== Homo sapiens SLC7A6 (Y+L amino acid transporter 2) ==

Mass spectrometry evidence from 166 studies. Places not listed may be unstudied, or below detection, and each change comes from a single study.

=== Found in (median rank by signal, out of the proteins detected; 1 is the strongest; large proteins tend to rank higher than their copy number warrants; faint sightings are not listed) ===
  induced hepatocytes: rank 420 of 5900 (1 study)
  SW1463 cells: rank 1900 of 8600 (1 study)
  melanoma cells: rank 2500 of 7400 (1 study)
  IMR-90 cells: rank 2600 of 7500 (1 study)
  breast: rank 2600 of 7300 (1 study)
  MIA PaCa-2 cells: rank 2700 of 7700 (2 studies, 1100 to 4400)
  hepatocyte-like cells: rank 1800 of 3300 (1 study)
  iPSC-derived neurons: rank 2800 of 7600 (2 studies, 2600 to 2900)
  A549-ACE2 cells (Homo sapiens with Severe acute respiratory syndrome-related coronavirus): rank 2400 of 5700 (1 study)
  BLM cells: rank 3000 of 7700 (1 study)
  A549-ACE2 cells (Homo sapiens with Severe acute respiratory syndrome coronavirus 2): rank 2600 of 5700 (1 study)
  MCF10A cells: rank 3100 of 7300 (4 studies, 2900 to 4300)
  A549-ACE2 cells: rank 2700 of 5700 (1 study)
  adipocytes: rank 2100 of 3000 (1 study)
  brain organoids (Homo sapiens with Oropouche virus): rank 2700 of 5200 (1 study)
  RKO cells: rank 3200 of 7000 (1 study)
  NCI-H1975 cells: rank 3500 of 7900 (1 study)
  A431 cells: rank 3600 of 8000 (2 studies, 3000 to 4200)
  MV4-11 cells: rank 3300 of 6600 (2 studies, 2300 to 4400)
  BE(2)-C cells: rank 3600 of 7400 (1 study)
  iPSC-derived dopaminergic neurons: rank 3900 of 8800 (1 study)
  Mast97 cells: rank 4000 of 8700 (1 study)
  HepG2 cells: rank 3900 of 7900 (8 studies, middle half 3500 to 4700)
  Ramos cells: rank 3200 of 5500 (2 studies, 2700 to 3800)
  EBC-1 cells: rank 3700 of 7100 (1 study)
  HEK293 cells: rank 3900 of 7400 (8 studies, middle half 3500 to 5100)
  DU145 cells: rank 3500 of 6000 (1 study)
  HT-29 cells: rank 4300 of 9100 (3 studies, 2500 to 4900)
  SK-MEL-147 cells: rank 4000 of 8000 (1 study)
  K562 cells: rank 3800 of 6900 (4 studies, 2200 to 5800)
  PC-3 cells: rank 3900 of 7200 (2 studies, 3500 to 4200)
  induced neurons: rank 4100 of 7600 (1 study)
  PSN1 cells: rank 4400 of 8900 (1 study)
  cultured adipocytes: rank 3700 of 6000 (1 study)
  HUVEC-CS cells: rank 3700 of 5900 (1 study)
  SK-MEL-2 cells: rank 4300 of 8000 (1 study)
  2-cell embryo: rank 3700 of 6100 (1 study)
  KCNR cells: rank 4500 of 8700 (1 study)
  placenta barrier model: rank 4000 of 7000 (1 study)
  LPS141 cells: rank 4400 of 8200 (1 study)
  cerebral organoids: rank 4100 of 7300 (2 studies, 3600 to 4700)
  blood outgrowth endothelial cells: rank 4400 of 8300 (1 study)
  hepatic stellate cells: rank 3900 of 6400 (1 study)
  DLD-1 cells: rank 4600 of 8900 (3 studies, 2600 to 4800)
  MAST109 cells: rank 4600 of 8700 (1 study)
  NCI-H2030 cells: rank 3900 of 6200 (1 study)
  Caco-2 cells (Homo sapiens with Severe acute respiratory syndrome coronavirus 2): rank 4300 of 7400 (1 study)
  microglia: rank 4200 of 7200 (1 study)
  Panc-1 cells: rank 4100 of 7000 (2 studies, 2600 to 5700)
  cultured cancer cells: rank 4500 of 8300 (1 study)
  HUVEC: rank 4700 of 8900 (2 studies, 4400 to 5000)
  LGG275 astrocytoma cells: rank 3700 of 5300 (1 study)
  colorectal cancer organoids: rank 4000 of 6200 (1 study)
  Caco-2 cells: rank 4500 of 7400 (1 study)
  Merkel cell carcinoma xenograft tumor (Homo sapiens with Mus musculus): rank 5400 of 11000 (1 study)
  HEK293T cells: rank 4200 of 6400 (3 studies, 3900 to 5400)
  SW480 cells: rank 4700 of 7900 (5 studies, 3600 to 5200)
  LP-1 cells: rank 4800 of 8100 (1 study)
  MCF7 cells: rank 4700 of 7900 (2 studies, 4600 to 4800)
  kidney endothelial cells: rank 4900 of 8500 (1 study)
  T47D cells: rank 4100 of 5900 (1 study)
  SUM159PT cells: rank 4500 of 7200 (1 study)
  HAP1 cells: rank 4700 of 7800 (4 studies, 4400 to 5700)
  A549 cells (Homo sapiens with Influenza A virus): rank 5100 of 8800 (2 studies, 4800 to 5300)
  SaOS-2 cells: rank 4500 of 7000 (1 study)
  lentoid bodies: rank 5100 of 8700 (1 study)
  prostate cancer cells: rank 5300 of 9600 (1 study)
  Jurkat cells: rank 5000 of 8300 (2 studies, 4100 to 5800)
  iPSC-derived cardiomyocytes: rank 4400 of 6500 (1 study)
  lung endothelial cells: rank 5100 of 8500 (1 study)
  A549 cells: rank 4800 of 7800 (6 studies, 3000 to 5200)
  brain endothelial cells: rank 5100 of 8500 (1 study)
  thoracic aorta: rank 4500 of 6800 (1 study)
  SW620 cells: rank 4700 of 7300 (2 studies, 4500 to 5000)
  T-REx-293 cells: rank 5200 of 8900 (1 study)
  HT-1080 cells: rank 5100 of 8500 (2 studies, 4600 to 5700)
  cardiac endothelial cells: rank 5100 of 8400 (1 study)
  aortic endothelial cells: rank 5200 of 8600 (1 study)
  LM2 cells: rank 4800 of 7400 (1 study)
  SU.86.86 cells: rank 5100 of 7900 (1 study)
  BT-20 cells: rank 5200 of 8100 (1 study)
  endothelial colony forming cells: rank 5300 of 8300 (1 study)
  U2OS cells: rank 5400 of 8700 (3 studies, 5100 to 5400)
  liver endothelial cells: rank 5400 of 8400 (1 study)
  KYSE-270 cells: rank 5400 of 8300 (1 study)
  OV231 cells: rank 5000 of 7200 (1 study)
  OPM-2 cells: rank 5400 of 8100 (1 study)
  Calu-3 cells: rank 5100 of 7400 (1 study)
  CD4+ T cells: rank 5200 of 7700 (1 study)
  ARPE-19 cells: rank 5400 of 8300 (1 study)
  MDA-MB-231 cells: rank 5800 of 9500 (2 studies, 5400 to 6300)
  SH-SY5Y cells: rank 5900 of 9200 (2 studies, 5600 to 6100)
  COR-L24 cells: rank 5900 of 8500 (1 study)
  Huh7 cells: rank 6400 of 9800 (3 studies, 5100 to 6400)
  D283 Med cells: rank 6400 of 9600 (1 study)
  lung: rank 6100 of 8800 (1 study)
  1321N1 cells: rank 6800 of 11000 (1 study)
  SK-MEL-28 cells: rank 6900 of 11000 (1 study)
  HCT116 cells: rank 6500 of 9600 (2 studies, 5500 to 7500)

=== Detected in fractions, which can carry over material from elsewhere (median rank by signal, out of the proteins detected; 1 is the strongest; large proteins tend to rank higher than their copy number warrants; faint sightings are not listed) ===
  T128 cells, cell surface: rank 140 of 2800 (1 study)
  REH cells, cell surface: rank 150 of 2300 (1 study)
  SEM cells, cell surface: rank 170 of 2400 (1 study)
  B-ALL cell lines, cell surface: rank 120 of 750 (1 study)
  OVCAR-8 cells, cell surface: rank 160 of 1300 (1 study)
  EBV B lymphoblastoid cells, cell surface: rank 270 of 2700 (1 study)
  myeloma cell lines, cell surface: rank 150 of 850 (1 study)
  RS4;11 cells, cell surface: rank 280 of 2600 (1 study)
  SUP-B15 cells, cell surface: rank 280 of 2300 (1 study)
  BEL-1 cells, cell surface: rank 310 of 2300 (1 study)
  BJAB cells, cell surface: rank 200 of 940 (1 study)
  BV-173 cells, cell surface: rank 340 of 2500 (1 study)
  KOPN-8 cells, cell surface: rank 320 of 2100 (1 study)
  AMO-1 cells, cell surface: rank 400 of 2600 (3 studies, 380 to 900)
  TOM-1 cells, cell surface: rank 380 of 2300 (1 study)
  ARH-77 cells, cell surface: rank 400 of 2500 (1 study)
  MIA PaCa-2 cells, cell surface: rank 300 of 1300 (1 study)
  L363 cells, cell surface: rank 460 of 3000 (1 study)
  SH-SY5Y cells, cell surface: rank 440 of 2300 (1 study)
  N/TERT keratinocytes, cell surface: rank 510 of 2800 (1 study)
  neuroblastoma xenograft, plasma membrane: rank 640 of 4300 (1 study)
  RPMI 8226 cells, cell surface: rank 540 of 2900 (2 studies, 520 to 560)
  SK-N-BE(2)-C cells, plasma membrane: rank 740 of 4900 (1 study)
  rhabdomyosarcoma cells, membranes: rank 800 of 4500 (1 study)
  NBL-S cells, plasma membrane: rank 840 of 4800 (1 study)
  NB-EBC1 cells, plasma membrane: rank 910 of 5000 (1 study)
  lung adenocarcinoma cell lines, membranes: rank 600 of 2200 (1 study)
  SH-SY5Y cells, plasma membrane: rank 880 of 4600 (1 study)
  Kelly cells, plasma membrane: rank 820 of 3400 (1 study)
  NGP cells, plasma membrane: rank 1100 of 5500 (1 study)
  ARPE-19 cells, early endosomes: rank 760 of 2600 (1 study)
  SK-N-AS cells, plasma membrane: rank 1000 of 4400 (1 study)
  MM.1S cells, cell surface: rank 850 of 2900 (1 study)
  IMR-5 cells, plasma membrane: rank 1200 of 4500 (1 study)
  NLF cells, plasma membrane: rank 1200 of 4300 (1 study)

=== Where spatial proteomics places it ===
  plasma membrane: U251 cells, HEK293 cells, SGBS adipocytes, iNeurons
  Golgi apparatus, including endosome and lysosome (UniProt gives cell membrane): MCF7 cells

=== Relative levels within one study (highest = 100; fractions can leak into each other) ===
  biliary tract cancer cell lines 100, thyroid cancer cells 74, upper aerodigestive tract cancer cell lines 65, esophagus cancer cell lines 59, down to autonomic ganglia cancer cell lines 13
  BT-20 cells 100, SUM149PT cells 66, HCC1419 cells 58, HCC1143 cells 56, down to MDA-MB-157 cells 40
  RKO cells 100, HT-29 cells 18, induced pluripotent stem cells 17
  REH cells cell surface 100, SEM cells cell surface 84, EBV B lymphoblastoid cells cell surface 44, SUP-B15 cells cell surface 39, down to BV-173 cells cell surface 25
  BLM cells 100, NCI-H1975 cells 81, NCI-H2030 cells 58, SK-MEL-147 cells 57, down to MCF7 cells 42
  K562 cells 100, NOMO-1 cells 58, MOLM-16 cells 21
  fractions of HEK293T cells: REEP5-positive ER membrane vesicles 100, microsomes 48, whole 21
  fractions of MDA-MB-231 cells: large extracellular vesicles 100, motile vesicles 65, blebbisomes 41, small extracellular vesicles 32

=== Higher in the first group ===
  primary B cells isolated from human peripheral blood and cultured | EBV infection (4 days) vs uninfected | 1.9× (n=3)
  primary B cells isolated from human peripheral blood and cultured | EBV infection (7 days) vs uninfected | 1.8× (n=3)
  primary B cells isolated from human peripheral blood and cultured | EBV infection (14 days) vs uninfected | 1.8× (n=3)
  primary B cells isolated from human peripheral blood and cultured | EBV infection (28 days) vs uninfected | 2.3× (n=3)
  embryoid bodies differentiated from human hi12 iPSCs vs human hi12 induced pluripotent stem cells | embryoid bodies vs iPSCs | 1.8× (n=3)
  embryoid bodies differentiated from human HS980 embryonic stem cells vs human HS980 embryonic stem cells | embryoid body differentiation vs undifferentiated stem cells | 1.5× (n=3)
  human HCT116 colorectal cancer cells | BRG1 knockout after 8 months vs early time point | 1.8× (n=2)
  human HEK293 wild-type cells | hypoxia (1% O2, 1 week) vs normoxia (21% O2) | 1.6× (n=3)
  lysosomes purified from human HEK293T cells | LYSET knockout vs wild type | 2.7× (n=3)
  human Hs578T breast cancer cells | CD44 siRNA knockdown vs control | 1.4× (n=3)
  induced hepatocytes differentiated from human iPSCs in culture vs human induced pluripotent stem cells | induced hepatocytes vs iPSCs, both control | 5.3× (n=5)
  human iPSC-derived cells carrying doxycycline-inducible NGN2, cultured feeder-free | day 7 of neuronal induction vs undifferentiated iPSCs | 2.8× (n=3)
  human iPSC-derived cells carrying doxycycline-inducible NGN2, cultured feeder-free | day 14 of neuronal induction vs undifferentiated iPSCs | 3.7× (n=3)
  human induced pluripotent stem cells differentiated into keratinocytes in culture | day 17 of differentiation vs day 0 | 1.8× (n=5)
  human Ff-I01 iPSCs differentiated into hepatocyte-like cells in 2D culture | day 11 of differentiation vs day 0 iPSCs | 2.2× (n=3)
  human Ff-I01 iPSCs differentiated into hepatocyte-like cells in 2D culture | day 13 of differentiation vs day 0 iPSCs | 4.6× (n=3)
  human Ff-I01 iPSCs differentiated into hepatocyte-like cells in 2D culture | day 17 of differentiation vs day 0 iPSCs | 13× (n=2)
  human Ff-I01 iPSCs differentiated into hepatocyte-like cells in 2D culture | day 21 of differentiation vs day 0 iPSCs | 6.1× (n=3)
  human Jurkat T cells | activation for 6 h vs unstimulated | 1.8× (n=3)
  lysosomes isolated by Lyso-IP from human K562 CRISPRi cells (total lysosomal extract) | ATP6V1E1 knockdown vs non-targeting control | 1.3× (n=3)
  formalin-fixed paraffin-embedded liver tissue from patients with hepatocellular carcinoma | lymphocyte-rich hepatocellular carcinoma vs adjacent normal tissue | 2.9× (n=13)
  human LUHMES cells differentiated towards neurons in culture | day 15 of differentiation vs day 0, wild type | 2.4× (n=3)
  human MCF7 breast cancer cells | tamoxifen-resistant (TAMR) vs parental, both serum-starved and unstimulated | 2.3× (n=3)
  human MCF7 breast cancer cells | tamoxifen-resistant (TAMR) cells with 4-hydroxytamoxifen vs parental cells in normal medium | 3.1× (n=3)
  human MDA-MB-231 breast cancer cells | palbociclib (7 days) vs DMSO, in serum-containing medium | 1.5× (n=2)
  human MDA-MB-231 breast cancer cells | palbociclib (7 days) vs DMSO, serum-free medium for the last 24 h | 1.5× (n=3)
  human PANC-1 pancreatic cancer cells | RMC-7977 (168 h) vs DMSO | 1.6× (n=3)
  human SH-SY5Y neuroblastoma cells | differentiation for 10 days vs undifferentiated, wild type | 2× (n=3)
  human U251 glioblastoma cells under continuous temozolomide treatment | temozolomide for 6 days vs untreated | 1.5× (n=5)
  human U251 glioblastoma cells under continuous temozolomide treatment | temozolomide for 10 days vs untreated | 1.6× (n=5)

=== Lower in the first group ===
  human 22Rv1 prostate cancer cells vs human RWPE-1 benign prostate epithelial cells | 22Rv1 prostate cancer cells vs benign RWPE-1 cells, both in MEM | 2× (n=3)
  surgically resected breast tissue from patients with triple-negative breast cancer | triple-negative breast tumor vs matched adjacent non-tumor tissue | 3.4× (n=9)
  human CHLA-10 Ewing sarcoma cells with doxycycline-inducible EWSR1-FLI1 shRNA | doxycycline-induced EWSR1-FLI1 knockdown vs untreated | 2.1× (n=3)
  cultured human cells (FamC set) | Torin vs DMSO | 1.3× (n=4)
  human HEK293 cells | COX6B1 knockout vs wild type | 2.5× (n=3)
  human HEK293 cells | ATP5F1B knockout vs wild type | 1.6× (n=3)
  human HEK293T cells | chronic heat stress 39 °C for 4 days vs 37 °C, wild type | 1.8× (n=3)
  human HEK293T cells | chronic heat stress 39 °C for 4 days vs 37 °C, Hsp90α knockout | 1.7× (n=3)
  human HEK293T cells | chronic heat stress 39 °C for 4 days vs 37 °C, Hsp90β knockout | 1.7× (n=3)
  human HL-60 acute myeloid leukemia cells | venetoclax-azacitidine resistant subline vs parental | 3× (n=4)
  proliferative early-passage human IMR90 lung fibroblasts | hydrogen peroxide (2 h, lysed 24 h later) vs untreated | 1.8× (n=3)
  human hiPSC-derived Ngn2-induced neurons vs human hiPSCs | Ngn2-induced neurons (18 days) vs hiPSCs | 7.6× (n=2)
  human induced pluripotent stem cells 201B7 vs human dermal fibroblasts HDF1388 in culture | iPSC 201B7 vs parental dermal fibroblasts | 2.5× (n=3)
  human LNCaP prostate cancer cells vs human RWPE-1 benign prostate epithelial cells | LNCaP prostate cancer cells vs benign RWPE-1 cells, both in MEM | 1.9× (n=3)
  membrane proteins from human lung adenocarcinoma cell lines | CL1-5 cell line vs CL1-0 cell line | 4.6× (n=3)
  human MCF-7 breast cancer cells FACS-sorted from 3D spheroids | co-culture with neural progenitor cells vs spheroids alone | 1.9× (n=4)
  human MDA-MB-231 triple-negative breast cancer cells | radioresistant vs parental (radiosensitive) | 2.2× (n=3)
  human PC3 prostate cancer cells vs human RWPE-1 benign prostate epithelial cells | PC3 prostate cancer cells vs benign RWPE-1 cells, both in MEM | 2× (n=3)
  human RD-ES Ewing sarcoma cells with doxycycline-inducible EWSR1-FLI1 shRNA | doxycycline-induced EWSR1-FLI1 knockdown vs untreated | 1.6× (n=3)
  human RH-1 Ewing sarcoma cells with doxycycline-inducible EWSR1-FLI1 shRNA | doxycycline-induced EWSR1-FLI1 knockdown vs untreated | 1.7× (n=3)
  in vitro differentiated human SGBS adipocytes | 10 µM TCBPA vs DMSO (8 days) | 1.5× (n=4)
  human SK-N-BE2 neuroblastoma cells | VZV infection (22 h) vs uninfected | quantified only in uninfected (n=4)
  human SK-N-BE2 neuroblastoma cells | VZV infection (30 h) vs uninfected | quantified only in uninfected (n=4)
  human SW1222 colorectal cancer cells | hypoxia vs normoxia, both at pH 7.4 | 1.9× (n=3)
  human SW1222 colorectal cancer cells | hypoxia vs normoxia, both at pH 6.4 | 1.9× (n=3)
  human TC-32 Ewing sarcoma cells with doxycycline-inducible EWSR1-FLI1 shRNA | doxycycline-induced EWSR1-FLI1 knockdown vs untreated | 1.6× (n=3)
  human THP-1 leukemia cells | ERAP1 inhibitor compound 3 (10 µM, 6 days) vs DMSO control | 3.2× (n=3)
  human naive pluripotent stem cells differentiated in 2D culture toward trophectoderm | 2% DMSO vs N2B27 medium without DMSO | 1.7×
  human U251 glioblastoma cells under continuous temozolomide treatment | temozolomide for 21 days vs untreated | 1.5× (n=5)

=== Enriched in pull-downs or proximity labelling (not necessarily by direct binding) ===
  anti-HA pull-downs from human A549 cells expressing HA-tagged viral proteins | HA-SARS-CoV-2 NSP6 pull-down vs control pull-down | quantified only in SARS2 NSP6 (n=4)
  streptavidin pull-downs from human cells expressing MyrPalm-BirA* | biotin vs no biotin in MyrPalm-BirA* cells | quantified only in MyrPalm plus biotin (n=4)
  streptavidin pull-downs from sucrose-gradient fractions of human cells expressing MyrPalm-BirA* | biotin vs no biotin in MyrPalm-BirA* cells | quantified only in MyrPalm plus biotin (n=3)
  streptavidin pull-downs from sucrose-gradient fractions of human cells expressing MyrPalm-BirA* vs streptavidin pull-downs from sucrose-gradient fractions of human cells expressing BirA* | MyrPalm-BirA* with biotin vs non-targeted BirA* | quantified only in MyrPalm plus biotin (n=2)
  neutravidin pull-downs of clicked probe-labeled proteins from human epithelial cancer cells | x-alk-IAA probe with UV vs DMSO vehicle | quantified only in x-alk-IAA UV (n=4)
  anti-FLAG pull-downs from human HaCaT keratinocytes expressing FLAG-tagged dengue virus envelope protein | wild-type envelope pull-down vs control pull-down | quantified only in HaCaT WT E (n=3)
  anti-FLAG pull-downs from human HaCaT keratinocytes expressing FLAG-tagged dengue virus envelope protein | E273T envelope pull-down vs control pull-down | quantified only in HaCaT E273T (n=3)
  BirA*-FLAG bait BioID streptavidin pull-downs from human Flp-In T-REx 293 cells | Kir2.1 wild-type BioID vs transmembrane control BioID | quantified only in Kir2.1 WT (n=3)
  anti-FLAG pull-downs from human Huh7 cells expressing FLAG-tagged dengue virus envelope protein | wild-type envelope pull-down vs control pull-down | quantified only in Huh7 WT E (n=3)
  anti-FLAG pull-downs from human Huh7 cells expressing FLAG-tagged dengue virus envelope protein | E273T envelope pull-down vs control pull-down | quantified only in Huh7 E273T (n=3)
  streptavidin pull-downs from patient-derived glioblastoma culture U3017MG | surface-biotinylated capture vs control capture, hypoxia | quantified only in Surface hypoxia (n=3)

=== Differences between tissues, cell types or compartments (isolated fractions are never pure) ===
  extracellular vesicles isolated by density gradient from postmortem brain tissue of individuals with Alzheimer's disease | density fraction 7 (mitochondria-enriched EVs) vs fraction 4 (endo-lysosomal-enriched EVs) | 1.8× lower (n=8)
  Homo sapiens CD4+ T cells | membrane/organelle fraction vs cytosol, resting cells | 3.3× higher (n=3)
  Homo sapiens | hepatic stellate cells vs hepatocytes | quantified only in Stellate cells (n=3)
  Homo sapiens | HLE cells vs PH5CH hepatocytes | 3.1× lower (n=3)
  extracellular vesicles from human MDA-MB-231 breast cancer cells | MoVes vs small EVs | 2.1× higher (n=3)
  Homo sapiens | RKO cells vs iPSCs | 5.8× higher (n=3)
  human SW480 colorectal cancer cells | large extracellular vesicles vs cell lysate | quantified only in SW480 lEV (n=3)
  human SW620 colorectal cancer cells | large extracellular vesicles vs cell lysate | quantified only in SW620 lEV (n=3)
  Homo sapiens trophectoderm stem cells | extracellular vesicles vs whole cell lysate | quantified only in EVs (n=6)

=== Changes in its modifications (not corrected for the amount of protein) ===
  S22 phosphorylation (Q92536): human HaCaT cells | 10% serum (10 min) vs untreated | 58× lower (n=4)
  S35 phosphorylation (Q92536): human OVCAR5 ovarian cancer cells | cisplatin for 24 h vs untreated, V5 control cells | quantified only in V5 cisplatin 24h (n=4)